**swm-1 Serine protease inhibitor swm-1, Caenorhabditis elegans**

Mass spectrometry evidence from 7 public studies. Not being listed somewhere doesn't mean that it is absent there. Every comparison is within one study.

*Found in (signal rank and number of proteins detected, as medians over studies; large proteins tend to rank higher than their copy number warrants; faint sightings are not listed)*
* adult worm | no. 680 of 1900 (1 study)
* whole animal | no. 1100 of 2200 (1 study)
* whole body | no. 2600 of 5100 (5 studies, 760 to 3700)

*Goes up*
* adult day 10 vs adult day 1 [single whole adult Caenorhabditis elegans worms]: 7.5× (n=10)
* adult day 5 vs adult day 1 [single whole adult Caenorhabditis elegans worms]: 3.5× (n=11)
* day 5 vs day 1 of adulthood, wild type [whole adult C. elegans worms]: 1.6× (n=4)
* day 15 vs day 1 of adulthood, wild type [whole adult C. elegans worms]: 3.6× (n=4)
* daf-2(e1370) vs wild type, both at day 15 of adulthood [whole adult C. elegans worms]: 2.1× (n=4)

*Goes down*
* mobility class C vs mobility class A [single whole aged Caenorhabditis elegans worms]: 6.4× (n=10)
* mobility class C vs mobility class B [single whole aged Caenorhabditis elegans worms]: 6.7× (n=10)